# Pyrraline

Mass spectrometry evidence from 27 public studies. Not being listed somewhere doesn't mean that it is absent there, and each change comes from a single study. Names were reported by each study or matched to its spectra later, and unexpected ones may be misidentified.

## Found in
* blood plasma (Homo sapiens): 9 studies
* cecal contents (Mus musculus): 3 studies
* blood plasma (Mus musculus): 3 studies
* skeletal muscle (Bos taurus): 2 studies
* feces (Homo sapiens): 2 studies
* urine (Homo sapiens): 2 studies
* blood serum (Mus musculus): 2 studies
* blood serum (Homo sapiens): 1 study
* blood serum (Homo sapiens with Plasmodium falciparum): 1 study
* cecal contents (Mus musculus with Clostridioides difficile): 1 study
* feces (Mus musculus): 1 study
* blood plasma (Mus musculus with Plasmodium chabaudi): 1 study
* cecum (Mus musculus with Escherichia coli): 1 study
* cecum (Mus musculus): 1 study
* heart (Mus musculus): 1 study
* colon mucosa (Mus musculus): 1 study
* stomach contents (Mus musculus): 1 study
* proximal small intestine contents (Mus musculus): 1 study
* mid small intestine contents (Mus musculus): 1 study
* distal small intestine contents (Mus musculus): 1 study
* colon contents (Mus musculus): 1 study
* right ventricle (Rattus norvegicus): 1 study
* blood plasma (Rattus norvegicus): 1 study
* feces (microbial community with Homo sapiens): 1 study

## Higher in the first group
* Crohn disease vs non-IBD controls, in serum of adult people: 2.3x (n=20)
* Crohn disease vs ulcerative colitis, in serum of adult people: 2.6x (n=20)

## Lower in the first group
* obesity without neuropathy vs lean controls, in blood plasma of obese adults vs blood plasma of lean adults without neuropathy: 1.6x (n=43)
* ozone vs air exposure, both on normal drinking water, in serum of adult male C57BL/6J mice: 2x (n=8)
* 30 h after C. difficile challenge vs before challenge, in cecal content of cefoperazone-treated adult C57BL/6 mice: 2.3x (n=7)
* restraint stress (collected immediately) vs naive, in caecal contents of adult male colonized germ-free C57BL/6J mice: 1.9x (n=7)
* week 4 vs week 1 after diagnosis, in stool of people with primary Clostridioides difficile infection: 3.6x (n=36)
* pasture-finished vs grain-finished, in cooked pectoralis profundus muscle of Black Angus cattle: 2.1x (n=18)